Rabl6 – Rab-like protein 6 in Mus musculus

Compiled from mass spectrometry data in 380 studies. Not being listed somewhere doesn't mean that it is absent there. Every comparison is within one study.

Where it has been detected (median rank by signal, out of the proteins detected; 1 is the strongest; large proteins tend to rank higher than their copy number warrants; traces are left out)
• cortical GFP-negative cells	rank 580 of 3900 (2 studies, 570 to 580)
• midbrain	rank 830 of 5100 (1 study)
• nucleus accumbens	rank 1000 of 5400 (1 study)
• nucleus pulposus	rank 1100 of 4300 (1 study)
• thalamus	rank 1900 of 8800 (1 study)
• pancreas	rank 1800 of 7400 (2 studies, 1700 to 1900)
• hippocampal neurons	rank 1800 of 7300 (2 studies, 1300 to 2200)
• striatum	rank 1600 of 5700 (7 studies, 770 to 2600)
• blood myeloid cells	rank 1700 of 6000 (1 study)
• primary myoblasts	rank 1700 of 6000 (1 study)
• embryo head	rank 1900 of 7400 (1 study)
• frontal cortex	rank 1700 of 5400 (2 studies, 1600 to 1800)
• glomeruli	rank 2200 of 9700 (1 study)
• pancreatic islets	rank 1900 of 7200 (4 studies, 1800 to 2200)
• corpus callosum	rank 1700 of 5100 (2 studies, 980 to 2300)
• brain	rank 1700 of 5300 (41 studies, middle half 1400 to 2100)
• prefrontal cortex	rank 1800 of 5600 (4 studies, 1200 to 2000)
• spinal cord	rank 1400 of 3500 (3 studies, 510 to 2500)
• lung fibroblasts	rank 2100 of 7100 (1 study)
• hippocampus	rank 1700 of 4500 (37 studies, middle half 1400 to 1900)
• hypothalamus	rank 2000 of 6200 (6 studies, 1300 to 2900)
• microglia	rank 2100 of 6700 (6 studies, 460 to 3700)
• Neuro-2a cells	rank 2200 of 7200 (2 studies, 850 to 3600)
• submandibular gland	rank 1600 of 3900 (1 study)
• cerebral cortex	rank 1900 of 5000 (13 studies, middle half 1600 to 2000)
• forebrain excitatory neurons	rank 1800 of 4700 (1 study)
• MIN6 cells	rank 2500 of 8300 (1 study)
• brainstem	rank 1900 of 5000 (2 studies, 1300 to 2600)
• B16 cells	rank 2100 of 5600 (1 study)
• cerebellum	rank 1900 of 4500 (10 studies, middle half 1600 to 2000)
• dorsal root ganglion	rank 2600 of 8800 (2 studies, 1600 to 3600)
• sublingual gland	rank 1700 of 3900 (1 study)
• cancer-associated fibroblasts	rank 2100 of 5500 (1 study)
• ventral tegmental area	rank 1600 of 3200 (1 study)
• peritoneal macrophages	rank 2400 of 6800 (1 study)
• cortex	rank 2100 of 5400 (2 studies, 1700 to 2600)
• Hepa 1-6 cells	rank 2600 of 7800 (1 study)
• olfactory bulb	rank 1800 of 3600 (3 studies, 1600 to 1900)
• cecum	rank 2000 of 4200 (1 study)
• sciatic nerve	rank 2500 of 6700 (4 studies, 2100 to 3400)
• lung adenocarcinoma cells	rank 2200 of 5500 (1 study)
• ML-1 cells	rank 2500 of 7000 (1 study)
• Ba/F3 cells	rank 2300 of 5300 (2 studies, 1300 to 3200)
• mast cells	rank 2600 of 6600 (1 study)
• kidney glomerulus	rank 2900 of 8800 (1 study)
• blood progenitor cells	rank 2900 of 8300 (1 study)
• activated splenocytes	rank 2300 of 5000 (1 study)
• adipose tissue	rank 2600 of 6500 (1 study)
• activated CD4+ T cells	rank 2200 of 4600 (2 studies, 1900 to 2400)
• B16-F10 cells	rank 2800 of 7400 (1 study)
• paw skin	rank 2700 of 6900 (2 studies, 2500 to 3000)
• T cells	rank 2800 of 7400 (1 study)
• cortical neurons (Mus musculus with West Nile virus)	rank 2300 of 4800 (1 study)
• brain endothelial cells	rank 2500 of 5500 (3 studies, 2200 to 3700)
• immortalized bone marrow-derived macrophages	rank 2400 of 5400 (2 studies, 1900 to 2900)
• spinal cord macrophages	rank 3100 of 8400 (1 study)
• Paneth cells (Mus musculus with Salmonella enterica)	rank 2300 of 4600 (1 study)
• podocytes	rank 2900 of 7400 (1 study)
• ovary	rank 2900 of 6900 (2 studies, 2200 to 3500)
• IMG microglial cells	rank 3100 of 7700 (2 studies, 2800 to 3300)
• liver endothelial cells	rank 2200 of 4100 (1 study)
• kidney	rank 2700 of 5900 (17 studies, middle half 2600 to 3200)
• dentate gyrus	rank 2200 of 3800 (2 studies, 1700 to 2700)
• liver sinusoidal endothelial cells	rank 2900 of 6500 (1 study)
• brown adipose tissue	rank 2800 of 6000 (5 studies, 2700 to 3600)
• spinal cord stem cell cultures	rank 3200 of 7700 (1 study)
• C2C12 myotubes	rank 2700 of 5400 (2 studies, 2200 to 3100)
• lung	rank 3000 of 6800 (10 studies, middle half 2700 to 3700)
• intestine	rank 3200 of 7600 (3 studies, 2600 to 3500)
• Th17 cells	rank 2900 of 6000 (1 study)
• Paneth cells	rank 2500 of 4600 (1 study)
• primary neurons	rank 3600 of 9200 (1 study)
• bone marrow-derived macrophages	rank 3000 of 6400 (4 studies, 2600 to 3100)
• cortical astrocytes	rank 3000 of 6500 (1 study)
• aorta	rank 2600 of 4800 (1 study)
• subcutaneous adipose tissue	rank 3500 of 8700 (1 study)
• MutuDC cells	rank 3000 of 6400 (1 study)
• neuroblastoma tumor	rank 3400 of 8200 (2 studies, 2800 to 4000)
• embryonic fibroblasts	rank 3100 of 6900 (11 studies, middle half 2500 to 4200)
• cardiac outflow tract	rank 3000 of 6200 (1 study)
• MH22a cells	rank 3000 of 6300 (1 study)
• gonadal white adipocytes	rank 3300 of 7600 (1 study)
• NSC-34 cells	rank 3000 of 6300 (1 study)
• NIH-3T3 cells	rank 3000 of 6200 (2 studies, 2900 to 3100)
• testis	rank 3400 of 7800 (4 studies, 2400 to 3800)
• proximal colon	rank 2900 of 5900 (1 study)
• cultured hippocampal neurons	rank 2600 of 4400 (1 study)
• tenocytes	rank 3100 of 6200 (1 study)
• hippocampal CA pyramidal cell layer	rank 2400 of 3800 (1 study)
• somites	rank 3400 of 7500 (1 study)
• visceral adipose tissue	rank 3100 of 6400 (2 studies, 2700 to 3600)
• gonadal adipose tissue	rank 3100 of 6400 (1 study)
• activated B cells	rank 3500 of 7800 (2 studies, 3300 to 3700)
• cultured microglia	rank 3300 of 7000 (1 study)
• posterior presomitic mesoderm	rank 3400 of 7400 (1 study)
• fibroblasts	rank 3500 of 7900 (1 study)
• N9 microglia	rank 3200 of 6300 (1 study)
• peritoneal exudate cells	rank 2700 of 4700 (1 study)
• distal colon	rank 3100 of 6000 (1 study)
• immortalized macrophages	rank 2800 of 4900 (1 study)
• astrocytes	rank 3300 of 6800 (2 studies, 3000 to 3600)
• cortical neurons	rank 3100 of 5800 (6 studies, 2200 to 4100)
• BV-2 cells	rank 3400 of 7100 (2 studies, 3000 to 3800)
• anterior presomitic mesoderm	rank 3500 of 7500 (1 study)
• mini-oocytes	rank 3100 of 6000 (1 study)
• Pfa1 cells	rank 2600 of 4100 (1 study)
• subcutaneous white adipose tissue	rank 3200 of 6100 (3 studies, 2800 to 4200)
• muscle stem cells	rank 3100 of 5900 (2 studies, 2900 to 3300)
• AML cells	rank 3100 of 5600 (1 study)
• spleen	rank 3700 of 7800 (8 studies, middle half 3200 to 4300)
• lymph node T cells	rank 3500 of 7000 (1 study)
• pancreatic cancer cells	rank 3500 of 7100 (1 study)
• RAW264.7 cells	rank 3100 of 5300 (3 studies, 3000 to 3100)
• splenic red pulp macrophages	rank 3400 of 6400 (1 study)
• jejunum	rank 3700 of 7600 (2 studies, 3200 to 4100)
• inhibitory forebrain neurons	rank 2600 of 3800 (1 study)
• neural retina	rank 3300 of 6200 (2 studies, 2300 to 4300)
• naive CD4+ T cells	rank 2900 of 4500 (1 study)
• retina	rank 2900 of 4800 (7 studies, 1800 to 3200)
• glomerulus	rank 3600 of 7200 (2 studies, 2300 to 4900)
• epididymal white adipose tissue	rank 3300 of 6200 (3 studies, 460 to 4900)
• colon (Mus musculus with Citrobacter rodentium)	rank 2900 of 4700 (1 study)
• forebrain	rank 3700 of 7600 (1 study)
• E0771 cells	rank 3300 of 6000 (1 study)
• peritoneal mast cells	rank 3000 of 4700 (1 study)
• heart	rank 3300 of 6000 (5 studies, 2700 to 3600)
• CGR8 cells	rank 3300 of 6000 (1 study)
• ileum	rank 3400 of 6100 (1 study)
• J774A.1 cells	rank 3300 of 5900 (1 study)
• bone marrow neutrophils	rank 2800 of 4200 (1 study)
• neocortex	rank 3100 of 5100 (1 study)
• lung tumor	rank 3100 of 5000 (2 studies, 2900 to 3300)
• right atrium	rank 3300 of 5500 (2 studies, 3000 to 3600)
• Th2 cells	rank 3800 of 7200 (2 studies, 3400 to 4100)
• CD8+ T cells	rank 3700 of 6900 (8 studies, middle half 3100 to 4200)
• colon	rank 4000 of 8200 (4 studies, 3300 to 5000)
• kidney tubules	rank 3500 of 6100 (2 studies)
• hepatocytes	rank 3400 of 5900 (2 studies, 2300 to 4600)
• spermatocytes	rank 3800 of 7000 (1 study)
• γδT17 cells	rank 3500 of 6100 (1 study)
• left atrium	rank 3300 of 5300 (2 studies, 3100 to 3500)
• colon epithelial cells	rank 3900 of 7300 (2 studies, 3700 to 4100)
• small intestine	rank 3500 of 6000 (2 studies, 3000 to 4100)
• CD4+ T cells	rank 3800 of 7100 (5 studies, 3700 to 4700)
• cytotoxic T cells	rank 3700 of 6700 (4 studies, 3600 to 4500)
• head	rank 3500 of 5800 (1 study)
• B cells	rank 3800 of 7000 (2 studies, 3600 to 4100)
• embryonic stem cells	rank 3600 of 6200 (10 studies, middle half 3200 to 4000)
• stomach	rank 4100 of 7700 (3 studies, 3900 to 4400)
• large intestine	rank 4000 of 7300 (1 study)
• thymus	rank 4200 of 7900 (2 studies, 4100 to 4300)
• skin fibroblasts	rank 3400 of 5400 (1 study)
• heart left ventricle	rank 3400 of 5100 (1 study)
• liver	rank 3800 of 6400 (26 studies, middle half 2900 to 4100)
• preosteoclasts	rank 3600 of 5600 (1 study)
• spermatogonia	rank 4100 of 7300 (1 study)
• Hoxb8 progenitor cells	rank 3300 of 4800 (1 study)
• right ventricle	rank 3400 of 4900 (2 studies, 3200 to 3600)
• hematopoietic progenitor cells	rank 4000 of 6600 (1 study)
• gastruloids	rank 3500 of 5000 (1 study)
• pancreatic cancer organoids	rank 3500 of 5100 (1 study)
• skeletal muscle	rank 4400 of 7500 (2 studies, 4000 to 4800)
• embryo	rank 3800 of 5700 (1 study)
• BMA3.1A7 cells	rank 3800 of 5500 (1 study)
• bone marrow inflammatory monocytes	rank 4300 of 6700 (1 study)
• intestinal epithelial cells	rank 4500 of 7300 (1 study)
• femur	rank 4200 of 6200 (1 study)
• pelvis	rank 4200 of 6100 (1 study)
• round spermatids	rank 4500 of 7000 (1 study)
• thoracic aorta	rank 4800 of 7900 (1 study)
• C2C12 cells	rank 4600 of 7200 (1 study)

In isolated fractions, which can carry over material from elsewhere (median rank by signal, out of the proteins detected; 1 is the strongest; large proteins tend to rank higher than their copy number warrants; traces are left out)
• cerebral cortex, synaptoneurosomes	rank 1500 of 8600 (1 study)
• hippocampus, cytosol	rank 1700 of 7800 (1 study)
• cerebral cortex, cytosol	rank 1900 of 8200 (1 study)
• bone marrow, cytoplasm	rank 1900 of 8000 (1 study)
• cerebral cortex, synaptosomes	rank 2100 of 8100 (1 study)

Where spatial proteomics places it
• cytoplasm	liver

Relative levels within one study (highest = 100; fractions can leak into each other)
• brain 100, kidney 80, liver 34
• BV-2 cells 100, cultured microglia 66, microglia 48
• brain 100, kidney 61, liver 31
• brain 100, kidney 70, gonadal adipose tissue 48, small intestine 47, down to bone marrow 27
• fractions of neural stem cells: cytosol 100, whole 63, nucleus 13

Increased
• activated vs naive [primary B cells from mouse lymph nodes]: 1.6x (n=3)
• anti-CD40 (40 h) vs naive [B cells purified from lymph nodes of adult C57BL/6 mice]: 1.6x (n=3)
• anti-CD40 + IL-4 (40 h) vs naive [B cells purified from lymph nodes of adult C57BL/6 mice]: 1.5x (n=3)
• anti-IgM (40 h) vs naive [B cells purified from lymph nodes of adult C57BL/6 mice]: 1.8x (n=3)
• anti-IgM + anti-CD40 (40 h) vs naive [B cells purified from lymph nodes of adult C57BL/6 mice]: 2x (n=3); this study has 2 more such comparisons
• 4 weeks vs 1 week of age [brain of C57BL/6J mice]: 2x (n=9)
• 72 h of epiblast-like cell induction vs untreated [mouse embryonic stem cells (E14TG2a) differentiated towards epiblast-like cells]: 2.3x (n=4)
• 4F mini-oocytes (day 21) vs in vivo fully grown oocytes [oocyte-like cells (mini-oocytes) induced in culture from mouse embryonic stem cells vs fully grown oocytes collected from ovaries of mice]: 2.1x (n=3)
• 8F mini-oocytes (day 21) vs in vivo fully grown oocytes [oocyte-like cells (mini-oocytes) induced in culture from mouse embryonic stem cells vs fully grown oocytes collected from ovaries of mice]: 1.6x (n=3)
• postnatal day 5 vs day 2 [oocytes isolated from mouse ovaries]: 2x (n=6)
• Ube2h conditional knockout vs wild type [sorted blood reticulocytes of mice]: 1.3x (n=3)
• Ube2h conditional knockout (Vav1-Cre) vs wild type [sorted blood reticulocytes of mice]: 1.5x (n=3)
• Maea conditional knockout (Vav1-Cre) vs wild type [sorted blood reticulocytes of mice]: 1.7x (n=2)

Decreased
• high-fat diet vs normal chow diet [interscapular brown adipose tissue of mice]: 1.3x (n=4)
• Emc3 knockout vs floxed control [brown adipose tissue of mice]: 1.7x (n=3)
• CD3/CD28 activation for 48 h vs non-stimulated, empty vector [primary CD4+ T cells from mice transduced with an empty vector]: 1.5x (n=4)
• Ant2 knockout vs wild type [CD8 T cells from spleen of mice]: quantified only in Wild type (n=5)
• CYLD-deficient vs wild-type, day 3 of reprogramming [mouse embryonic fibroblasts and early iPSC colonies during reprogramming with Yamanaka factors]: 1.6x (n=3)
• CYLD-deficient vs wild-type, day 4 of reprogramming [mouse embryonic fibroblasts and early iPSC colonies during reprogramming with Yamanaka factors]: 1.6x (n=3)
• epiblast-like stem cells (72 h) vs 2iL ground state [mouse E14Tg2a embryonic stem cells]: 1.8x (n=3)
• 2iL to serum/LIF for 3 days vs 2iL [mouse E14Tg2a embryonic stem cells]: 1.7x (n=3)
• heterozygous Chchd10 mutant knock-in vs wild type [heart tissue of mice]: 1.3x (n=4)
• LPS (6 h) vs untreated [immortalized mouse macrophages (wild type)]: 2.1x (n=3)
• LPS (24 h) vs untreated [immortalized mouse macrophages (wild type)]: 2.5x (n=3)
• LPS (6 h) vs untreated, in MARCKS knockout cells [immortalized mouse macrophages with CRISPR MARCKS knockout]: 2.3x (n=3)
• LPS (24 h) vs untreated, in MARCKS knockout cells [immortalized mouse macrophages with CRISPR MARCKS knockout]: 1.8x (n=3)
• Mycobacterium tuberculosis infection (MOI 5, 24 h) vs uninfected [J774.2 mouse macrophage cells]: 1.5x (n=3)
• ischemia-reperfusion injury vs sham, both on control diet [kidney of male mice]: 1.6x (n=3)
• osmotic stress (sucrose 450 mosm/L, 24 h) vs control medium, both mock transfected [mouse embryonic fibroblast (MEF) cells]: 3x (n=5)
• osmotic stress (sucrose 450 mosm/L, 24 h) vs control medium, both Bpgm knockdown [mouse embryonic fibroblast (MEF) cells]: 1.5x (n=5)
• postnatal day 15 vs day 10 [oocytes isolated from mouse ovaries]: 1.9x (n=6)
• 24 h 2D culture of primary hepatocytes vs whole liver [primary hepatocytes isolated from liver of adult male C57BL/6NTac mice and 2D-cultured vs liver of adult male C57BL/6NTac mice]: 2.5x (n=8)

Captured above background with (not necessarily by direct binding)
• anti-RBM5 rabbit antibody pull-down vs no-antibody control, wild type [brain tissue of wild-type and R6/2 Huntington's disease model mice, co-immunoprecipitation]: 4.6x (n=4)
• anti-RBM5 mouse antibody pull-down vs no-antibody control, R6/2 model [brain tissue of wild-type and R6/2 Huntington's disease model mice, co-immunoprecipitation]: 4.3x (n=4)
• Nb381-DBF (GRID2-targeted) vs MBF-COOH photosensitizer [biotin-labeled proteins enriched from mouse cerebellum after in vivo photo-proximity labeling with labeling reagent 2]: 2.2x (n=2)
• TGOLN BioID pull-down vs luciferase BioID control [BioID streptavidin pull-downs from cultured mouse cortical neurons]: 2.4x (n=3)

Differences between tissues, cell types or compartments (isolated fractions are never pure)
• isolated brain endothelial cells vs full brain tissue [Mus musculus]: 2.4x lower (n=4)
• GFP-positive interneurons vs GFP-negative cells, both sham [Mus musculus]: 3.2x lower (n=6)
• kidney vs brain [Mus musculus]: 1.7x lower (n=2)
• kidney vs liver, ZT4 [Mus musculus nuclear extract]: 2x higher (n=3)
• kidney vs liver, ZT10 [Mus musculus nuclear extract]: 2.5x higher (n=3)
• liver vs brain [Mus musculus]: 3x lower (n=2)
• liver vs brain [Mus musculus]: 3.3x lower (n=2)
• nucleus vs whole cell input [mouse neural stem cells]: 5x lower (n=4)
• nucleus vs cytosol [mouse neural stem cells]: 8.3x lower (n=4)

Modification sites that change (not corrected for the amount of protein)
• S377 phosphorylation (Q5U3K5): HBSS starvation (1 h) vs fed DMEM, in ULK1-re-expressing cells [ULK1/ULK2 double knockout mouse embryonic fibroblasts]: 2.6x lower (n=5)
• S414 phosphorylation (Q5U3K5): human ULK1 re-expression vs vector control, both starved in HBSS [ULK1/ULK2 double knockout mouse embryonic fibroblasts]: 5.4x higher (n=5)
• S436 and/or S438 phosphorylation (Q5U3K5): ErbB2 knock-in with ERRα knockout vs wild type [hearts of 15-week-old male FVB mice]: quantified only in KI:KO (n=5)
• S575 phosphorylation (Q5U3K5): 32 °C vs 37 °C, both in 350 mOsm/l medium [quiescent primary lung fibroblasts from mice, grown to confluence in culture]: 1.4x higher (n=2)
• S594 phosphorylation (Q5U3K5): Ybx1 shRNA knockdown vs non-targeting shRNA [mouse Ba/F3 pro-B cells expressing JAK2 V617F]: 1.7x higher (n=4)
• S594 phosphorylation (Q5U3K5): 72 h of epiblast-like cell induction vs untreated [mouse embryonic stem cells (E14TG2a) differentiated towards epiblast-like cells]: 1.9x higher (n=4)
• S637 and/or S638 phosphorylation (Q5U3K5): EPO vs untreated, wild-type JAK2 [mouse Ba/F3 pro-B cells expressing JAK2]: 2.7x lower (n=4)
• S637 and/or S638 phosphorylation (Q5U3K5): MEK inhibitor vs DMSO [mouse Ba/F3 pro-B cells expressing JAK2 V617F]: 3.9x lower (n=4)
• S637 and/or S638 phosphorylation (Q5U3K5): Ybx1 shRNA knockdown vs non-targeting shRNA [mouse Ba/F3 pro-B cells expressing JAK2 V617F]: 2.6x higher (n=4)
• S637+S638 phosphorylation (Q5U3K5): TrkC D240A;D242A knock-in vs wild type [cortex of 4-6 week-old mice]: 1.4x higher (n=4)
• S638 phosphorylation (Q5U3K5): TrkC D240A;D242A knock-in vs wild type [cortex of 4-6 week-old mice]: 1.4x lower (n=4)
• S638 phosphorylation (Q5U3K5): high KCl (56 mM, 5 min) vs low KCl (5.6 mM, 5 min) [cultured hippocampal neurons from mouse embryos (DIV21)]: 2.8x higher (n=4)
• S638 phosphorylation (Q5U3K5): TrkC D240A;D242A knock-in vs wild type [hippocampus of 4-week-old mice]: 1.3x lower (n=4)
• S658 phosphorylation (Q5U3K5): pilocarpine-induced status epilepticus vs mock treatment, both 4 h after, diazepam given to both [hippocampus of adult male C57BL/6N mice]: 1.5x higher (n=4)
• S658 phosphorylation (Q5U3K5): pilocarpine-induced status epilepticus vs mock treatment, both 24 h after, diazepam given to both [hippocampus of adult male C57BL/6N mice]: 1.4x higher (n=4)
• T526 phosphorylation (Q5U3K5): 450 mOsm/l medium vs 350 mOsm/l control, both at 37 °C [quiescent primary lung fibroblasts from mice, grown to confluence in culture]: 1.4x lower (n=2)
• T597 phosphorylation (Q5U3K5): Ybx1 shRNA knockdown vs non-targeting shRNA [mouse Ba/F3 pro-B cells expressing JAK2 V617F]: 1.7x higher (n=4)
• T597 phosphorylation (Q5U3K5): 72 h of epiblast-like cell induction vs untreated [mouse embryonic stem cells (E14TG2a) differentiated towards epiblast-like cells]: 2.2x higher (n=4)
• Y722 phosphotyrosine (Q5U3K5): Fgfr2 lacking exon 18 vs full-length Fgfr2 [mouse NMuMG mammary epithelial cells stably expressing the indicated construct]: 2.4x lower (n=3)